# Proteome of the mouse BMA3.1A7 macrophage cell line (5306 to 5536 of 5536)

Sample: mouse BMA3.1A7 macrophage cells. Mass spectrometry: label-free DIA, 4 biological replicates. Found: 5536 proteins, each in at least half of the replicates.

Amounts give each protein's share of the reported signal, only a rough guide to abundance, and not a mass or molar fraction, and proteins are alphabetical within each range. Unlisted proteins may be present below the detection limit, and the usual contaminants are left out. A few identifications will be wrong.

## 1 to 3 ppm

| symbol | protein id | protein name |
| --- | --- | --- |
| Arhgap26 | Q6ZQ82 | Rho GTPase-activating protein 26 |
| Atf6b | O35451 | Cyclic AMP-dependent transcription factor ATF-6 beta |
| Ckap2l | Q7TS74 | Cytoskeleton-associated protein 2-like |
| Dgke | Q9R1C6 | Diacylglycerol kinase epsilon |
| Fer | P70451 | Tyrosine-protein kinase Fer |
| Kdm4a | Q8BW72 | Lysine-specific demethylase 4A |
| Knstrn | Q9D9Z1 | Small kinetochore-associated protein |
| Man2a2 | Q8BRK9 | Alpha-mannosidase 2x |
| Mcm10 | Q0VBD2 | Protein MCM10 homolog |
| Mcub | Q810S1 | Calcium uniporter regulatory subunit MCUb, mitochondrial |
| Mrps12 | O35680 | Small ribosomal subunit protein uS12m |
| Msi2 | Q920Q6 | RNA-binding protein Musashi homolog 2 |
| Mterf4 | Q8BVN4 | Transcription termination factor 4, mitochondrial |
| Nudt19 | P11930 | Acyl-coenzyme A diphosphatase NUDT19 |
| Plekha1 | Q8BUL6 | Pleckstrin homology domain-containing family A member 1 |
| Retreg2 | Q6NS82 | Reticulophagy regulator 2 |
| Rpusd3 | Q14AI6 | Mitochondrial mRNA pseudouridine synthase Rpusd3 |
| Rufy2 | Q8R4C2 | RUN and FYVE domain-containing protein 2 |
| Uevld | Q3U1V6 | Ubiquitin-conjugating enzyme E2 variant 3 |
| Wrnip1 | Q91XU0 | ATPase WRNIP1 |

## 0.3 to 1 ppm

| symbol | protein id | protein name |
| --- | --- | --- |
| Abcc3 | B2RX12 | ATP-binding cassette sub-family C member 3 |
| Acox1 | Q9R0H0 | Peroxisomal acyl-coenzyme A oxidase 1 |
| Adap2 | Q8R2V5 | Arf-GAP with dual PH domain-containing protein 2 |
| Agap1 | Q8BXK8 | Arf-GAP with GTPase, ANK repeat and PH domain-containing protein 1 |
| Ahdc1 | Q6PAL7 | Transcription factor Gibbin |
| Aifm2 | Q8BUE4 | Ferroptosis suppressor protein 1 |
| Alkbh4 | Q9D8F1 | Alpha-ketoglutarate-dependent dioxygenase alkB homolog 4 |
| Ampd3 | O08739 | AMP deaminase 3 |
| Ankrd11 | E9Q4F7 | Ankyrin repeat domain-containing protein 11 |
| Ap4b1 | Q9WV76 | AP-4 complex subunit beta-1 |
| Ap4e1 | Q80V94 | AP-4 complex subunit epsilon-1 |
| Apbb2 | Q9DBR4 | Amyloid beta precursor protein binding family B member 2 |
| Aptx | Q7TQC5 | Aprataxin |
| Arhgap21 | Q6DFV3 | Rho GTPase-activating protein 21 |
| Atf3 | Q60765 | Cyclic AMP-dependent transcription factor ATF-3 |
| Banp | Q8VBU8 | Protein BANP |
| Bend3 | Q6PAL0 | BEN domain-containing protein 3 |
| C3ar1 | O09047 | C3a anaphylatoxin chemotactic receptor |
| Cab39l | Q9DB16 | Calcium-binding protein 39-like |
| Ccnb2 | P30276 | G2/mitotic-specific cyclin-B2 |
| Ccne1 | Q61457 | G1/S-specific cyclin-E1 |
| Cdc37l1 | Q9CZP7 | Hsp90 co-chaperone Cdc37-like 1 |
| Cdca7l | Q922M5 | Cell division cycle-associated 7-like protein |
| Cdk19/Cdk8 | Q8BWD8 | Cyclin-dependent kinase 19 |
| Cdk5rap2 | Q8K389 | CDK5 regulatory subunit-associated protein 2 |
| Cenpp | Q9CZ92 | Centromere protein P |
| Cep162 | Q6ZQ06 | Centrosomal protein of 162 kDa |
| Cep350 | E9Q309 | Centrosome-associated protein 350 |
| Chid1 | Q922Q9 | Chitinase domain-containing protein 1 |
| Cirbp | P60824 | Cold-inducible RNA-binding protein |
| Ckap2 | Q3V1H1 | Cytoskeleton-associated protein 2 |
| Clk1 | P22518 | Dual specificity protein kinase CLK1 |
| Cmip | Q9D486 | C-Maf-inducing protein |
| Cox20 | Q9D7J4 | Cytochrome c oxidase assembly protein COX20, mitochondrial |
| Crbn | Q8C7D2 | Protein cereblon |
| Crtc1 | Q68ED7 | CREB-regulated transcription coactivator 1 |
| Crybg3 | Q80W49 | Beta/gamma crystallin domain-containing protein 3 |
| Csnk1g1/Csnk1g3 | Q8BTH8 | Casein kinase I isoform gamma-1 |
| Dhx34 | Q9DBV3 | Probable ATP-dependent RNA helicase DHX34 |
| Dhx40 | Q6PE54 | Probable ATP-dependent RNA helicase DHX40 |
| Dip2a | Q8BWT5 | Disco-interacting protein 2 homolog A |
| Dmac2 | Q9D7K5 | Distal membrane-arm assembly complex protein 2 |
| Dnajb4 | Q9D832 | DnaJ homolog subfamily B member 4 |
| Dxo | O70348 | Decapping and exoribonuclease protein |
| E2f8 | Q58FA4 | Transcription factor E2F8 |
| Ect2 | Q07139 | Protein ECT2 |
| Epb41l5 | Q8BGS1 | Band 4.1-like protein 5 |
| Epsti1 | Q8VDI1 | Epithelial-stromal interaction protein 1 |
| Erlec1 | Q8VEH8 | Endoplasmic reticulum lectin 1 |
| Fam118b | Q8C569 | Protein FAM118B |
| Fam234b | Q8BYI8 | Protein FAM234B |
| Fbxo30 | Q8BJL1 | F-box only protein 30 |
| Fibp | Q9JI19 | Acidic fibroblast growth factor intracellular-binding protein |
| Frmd4a | Q8BIE6 | FERM domain-containing protein 4A |
| Galnt6 | Q8C7U7 | Polypeptide N-acetylgalactosaminyltransferase 6 |
| Gen1 | Q8BMI4 | Flap endonuclease GEN homolog 1 |
| Glce | Q9EPS3 | D-glucuronyl C5-epimerase |
| Gnptg | Q6S5C2 | N-acetylglucosamine-1-phosphotransferase subunit gamma |
| Gpatch2 | Q7TQC7 | G patch domain-containing protein 2 |
| Gpr89 | Q8BS95 | Golgi pH regulator |
| Hdac3 | O88895 | Histone deacetylase 3 |
| Hhex | P43120 | Hematopoietically-expressed homeobox protein Hhex |
| Hip1r | Q9JKY5 | Huntingtin-interacting protein 1-related protein |
| Hmbox1 | Q8BJA3 | Homeobox-containing protein 1 |
| Hmces | Q8R1M0 | Abasic site processing protein HMCES |
| Hook2 | Q7TMK6 | Protein Hook homolog 2 |
| Hrob | Q32P12 | Homologous recombination OB-fold protein |
| Ifih1 | Q8R5F7 | Interferon-induced helicase C domain-containing protein 1 |
| Ift27 | Q9D0P8 | Intraflagellar transport protein 27 homolog |
| Il17ra | Q60943 | Interleukin-17 receptor A |
| Inip | Q3TXT3 | SOSS complex subunit C |
| Iqce | Q6PCQ0 | IQ domain-containing protein E |
| Itprip | Q3TNL8 | Inositol 1,4,5-trisphosphate receptor-interacting protein |
| Kansl1 | Q80TG1 | KAT8 regulatory NSL complex subunit 1 |
| Kdm2b | Q6P1G2 | Lysine-specific demethylase 2B |
| Kif13a | Q9EQW7 | Kinesin-like protein KIF13A |
| Klhdc2 | Q4G5Y1 | Kelch domain-containing protein 2 |
| Klhdc3 | Q8VEM9 | Kelch domain-containing protein 3 |
| Kptn | Q8VCX6 | KICSTOR complex protein kaptin |
| Lgals8 | Q9JL15 | Galectin-8 |
| Lmf1 | Q3U3R4 | Lipase maturation factor 1 |
| Lpgat1 | Q91YX5 | Acyl-CoA:lysophosphatidylglycerol acyltransferase 1 |
| Lrrc8a | Q80WG5 | Volume-regulated anion channel subunit LRRC8A |
| Map4k2 | Q61161 | Mitogen-activated protein kinase kinase kinase kinase 2 |
| Mboat7 | Q8CHK3 | Membrane-bound acylglycerophosphatidylinositol O-acyltransferase MBOAT7 |
| Med26 | Q7TN02 | Mediator of RNA polymerase II transcription subunit 26 |
| Med9 | Q8VCS6 | Mediator of RNA polymerase II transcription subunit 9 |
| Mis18bp1 | Q80WQ8 | Mis18-binding protein 1 |
| Mmgt2 | Q8R3L0 | Membrane magnesium transporter 2 |
| Mnd1 | Q8K396 | Meiotic nuclear division protein 1 homolog |
| Mob3a | Q8BSU7 | MOB kinase activator 3A |
| Mrpl32 | Q9DCI9 | Large ribosomal subunit protein bL32m |
| Msantd2 | Q6NZR2 | Myb/SANT-like DNA-binding domain-containing protein 2 |
| Mt2 | P02798 | Metallothionein-2 |
| Mterf3 | Q8R3J4 | Transcription termination factor 3, mitochondrial |
| Mtmr1 | Q9Z2C4 | Phosphatidylinositol-3-phosphate phosphatase MTMR1 |
| Myo6 | Q64331 | Unconventional myosin-VI |
| Naip2 | Q9QUK4 | Baculoviral IAP repeat-containing protein 1b |
| Nfatc3 | P97305 | Nuclear factor of activated T-cells, cytoplasmic 3 |
| Nfil3 | O08750 | Nuclear factor interleukin-3-regulated protein |
| Nlrc4 | Q3UP24 | NLR family CARD domain-containing protein 4 |
| Npat | Q8BMA5 | Protein NPAT |
| Oasl1 | Q8VI94 | 2'-5'-oligoadenylate synthase-like protein 1 |
| Oxsm | Q9D404 | 3-oxoacyl-[acyl-carrier-protein] synthase, mitochondrial |
| Pabir1 | Q9DB52 | P2R1A-PPP2R2A-interacting phosphatase regulator 1 |
| Pafah2 | Q8VDG7 | Platelet-activating factor acetylhydrolase 2, cytoplasmic |
| Pank4 | Q80YV4 | 4'-phosphopantetheine phosphatase |
| Pard6b | Q9JK83 | Partitioning defective 6 homolog beta |
| Parp10 | Q8CIE4 | Protein mono-ADP-ribosyltransferase PARP10 |
| Pars2 | Q8CFI5 | Probable proline--tRNA ligase, mitochondrial |
| Pdss2 | Q33DR3 | All trans-polyprenyl-diphosphate synthase PDSS2 |
| Phc3 | Q8CHP6 | Polyhomeotic-like protein 3 |
| Pias1 | O88907 | E3 SUMO-protein ligase PIAS1 |
| Prkar2b | P31324 | cAMP-dependent protein kinase type II-beta regulatory subunit |
| Prr11 | Q8BHE0 | Proline-rich protein 11 |
| Pwwp3a | Q6DID5 | PWWP domain-containing DNA repair factor 3A |
| Q8BGC1 | Q8BGC1 | UPF0489 protein C5orf22 homolog |
| Q9CX25 | Q9CX25 | Uncharacterized protein C10orf143 homolog |
| Q9CYI0 | Q9CYI0 | Protein Njmu-R1 |
| R3hcc1l | Q8BJM3 | Coiled-coil domain-containing protein R3HCC1L |
| Ralbp1 | Q62172 | RalA-binding protein 1 |
| Rb1cc1 | Q9ESK9 | RB1-inducible coiled-coil protein 1 |
| Rbmx2 | Q8R0F5 | RNA-binding motif protein, X-linked 2 |
| Rhof | Q8BYP3 | Rho-related GTP-binding protein RhoF |
| Rictor | Q6QI06 | Rapamycin-insensitive companion of mTOR |
| Rin2 | Q9D684 | Ras and Rab interactor 2 |
| Rnf123 | Q5XPI3 | E3 ubiquitin-protein ligase RNF123 |
| Rnf135 | Q9CWS1 | E3 ubiquitin-protein ligase RNF135 |
| Rnf169 | E9Q7F2 | E3 ubiquitin-protein ligase RNF169 |
| Rpap2 | Q8VC34 | Putative RNA polymerase II subunit B1 CTD phosphatase Rpap2 |
| Rsrp1 | Q3UC65 | Arginine/serine-rich protein 1 |
| Rwdd2b | Q99M03 | RWD domain-containing protein 2B |
| Sap30 | O88574 | Histone deacetylase complex subunit SAP30 |
| Septin10 | Q8C650 | Septin-10 |
| Setx | A2AKX3 | Probable helicase senataxin |
| Siae | P70665 | Sialate O-acetylesterase |
| Sike1 | Q9CPR7 | Suppressor of IKBKE 1 |
| Slc23a2 | Q9EPR4 | Solute carrier family 23 member 2 |
| Slc26a2 | Q62273 | Sulfate transporter |
| Slc7a11 | Q9WTR6 | Cystine/glutamate transporter |
| Smc1b | Q920F6 | Structural maintenance of chromosomes protein 1B |
| Smpd2 | O70572 | Sphingomyelin phosphodiesterase 2 |
| Snx7 | Q9CY18 | Sorting nexin-7 |
| Spice1 | Q8C804 | Spindle and centriole-associated protein 1 |
| Spred2 | Q924S7 | Sprouty-related, EVH1 domain-containing protein 2 |
| Ssh3 | Q8K330 | Protein phosphatase Slingshot homolog 3 |
| St6galnac4 | Q9R2B6 | Alpha-N-acetyl-neuraminyl-2,3-beta-galactosyl-1,3-N-acetyl-galactosaminide alpha-2,6-sialyltransferase |
| St7 | Q99M96 | Suppressor of tumorigenicity 7 protein |
| Stam | P70297 | Signal transducing adapter molecule 1 |
| Synj2 | Q9D2G5 | Synaptojanin-2 |
| Szt2 | A2A9C3 | KICSTOR complex protein SZT2 |
| Tank | P70347 | TRAF family member-associated NF-kappa-B activator |
| Tbpl1 | P62340 | TATA box-binding protein-like 1 |
| Tceanc2 | Q8R2M0 | Transcription elongation factor A N-terminal and central domain-containing protein 2 |
| Tcf4 | Q60722 | Transcription factor 4 |
| Tfdp1 | Q08639 | Transcription factor Dp-1 |
| Thap12 | Q9CUX1 | 52 kDa repressor of the inhibitor of the protein kinase |
| Tle5 | P63002 | TLE family member 5 |
| Tmbim6 | Q9D2C7 | Bax inhibitor 1 |
| Tmem222 | Q8BVA2 | Transmembrane protein 222 |
| Tp53bp2 | Q8CG79 | Apoptosis-stimulating of p53 protein 2 |
| Triap1 | Q9D8Z2 | TP53-regulated inhibitor of apoptosis 1 |
| Tyk2 | Q9R117 | Non-receptor tyrosine-protein kinase TYK2 |
| Usf1 | Q61069 | Upstream stimulatory factor 1 |
| Usp45 | Q8K387 | Ubiquitin carboxyl-terminal hydrolase 45 |
| Wdfy2 | Q8BUB4 | WD repeat and FYVE domain-containing protein 2 |
| Wdr13 | Q91V09 | WD repeat-containing protein 13 |
| Wdr45b | Q9CR39 | WD repeat domain phosphoinositide-interacting protein 3 |
| Wdr7 | Q920I9 | WD repeat-containing protein 7 |
| Wdr83 | Q9DAJ4 | WD repeat domain-containing protein 83 |
| Xpc | P51612 | DNA repair protein complementing XP-C cells homolog |
| Zdhhc3 | Q8R173 | Palmitoyltransferase ZDHHC3 |
| Zfand5 | O88878 | AN1-type zinc finger protein 5 |
| Zmat3 | O54836 | Zinc finger matrin-type protein 3 |
| Znf451 | Q8C0P7 | E3 SUMO-protein ligase ZNF451 |
| Znf652 | Q5DU09 | Zinc finger protein 652 |
| Znf865 | Q3U3I9 | Zinc finger protein 865 |
| Zscan26 | Q5RJ54 | Zinc finger and SCAN domain-containing protein 26 |

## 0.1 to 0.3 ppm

| symbol | protein id | protein |
| --- | --- | --- |
| Adck5 | Q80V03 | Uncharacterized aarF domain-containing protein kinase 5 |
| Adcy7 | P51829 | Adenylate cyclase type 7 |
| Akna | Q80VW7 | Microtubule organization protein AKNA |
| Bcl6 | P41183 | B-cell lymphoma 6 protein homolog |
| Chchd7 | Q8K2Q5 | Coiled-coil-helix-coiled-coil-helix domain-containing protein 7 |
| Coa8 | Q9CQW7 | Cytochrome c oxidase assembly factor 8 |
| Edrf1 | Q6GQV7 | Erythroid differentiation-related factor 1 |
| Fam222b | Q6P539 | Protein FAM222B |
| Fastkd3 | Q8BSN9 | FAST kinase domain-containing protein 3, mitochondrial |
| Fpgs | P48760 | Folylpolyglutamate synthase, mitochondrial |
| Hmgn1 | P18608 | Non-histone chromosomal protein HMG-14 |
| Ifi30 | Q9ESY9 | Gamma-interferon-inducible lysosomal thiol reductase |
| Mpg | Q04841 | DNA-3-methyladenine glycosylase |
| Mtfmt | Q9D799 | Methionyl-tRNA formyltransferase, mitochondrial |
| Ndufb7 | Q9CR61 | NADH dehydrogenase [ubiquinone] 1 beta subcomplex subunit 7 |
| Nsun6 | Q7TS68 | tRNA (cytosine(72)-C(5))-methyltransferase NSUN6 |
| Papolg | Q6PCL9 | Poly(A) polymerase gamma |
| Pex13 | Q9D0K1 | Peroxisomal membrane protein PEX13 |
| Phf12 | Q5SPL2 | PHD finger protein 12 |
| Phkg2 | Q9DB30 | Phosphorylase b kinase gamma catalytic chain, liver/testis isoform |
| Polg | P54099 | DNA polymerase subunit gamma-1 |
| Polr3gl | Q8R0C0 | DNA-directed RNA polymerase III subunit RPC7-like |
| Rab23 | P35288 | Ras-related protein Rab-23 |
| Sin3b | Q62141 | Paired amphipathic helix protein Sin3b |
| St3gal1 | P54751 | CMP-N-acetylneuraminate-beta-galactosamide-alpha-2,3-sialyltransferase 1 |
| Tbc1d24 | Q3UUG6 | TBC1 domain family member 24 |
| Tbc1d25 | A1A5B6 | TBC1 domain family member 25 |
| Tmed2 | Q9R0Q3 | Transmembrane emp24 domain-containing protein 2 |
| Zfp62 | Q8C827 | Zinc finger protein 62 |
| Zfp646 | Q6NV66 | Zinc finger protein 646 |
| Znf146 | Q8BQN6 | Zinc finger protein OZF |
| Zscan21 | Q07231 | Zinc finger and SCAN domain-containing protein 21 |

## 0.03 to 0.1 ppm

| gene | accession | description |
| --- | --- | --- |
| Macir | Q8VEB3 | Macrophage immunometabolism regulator |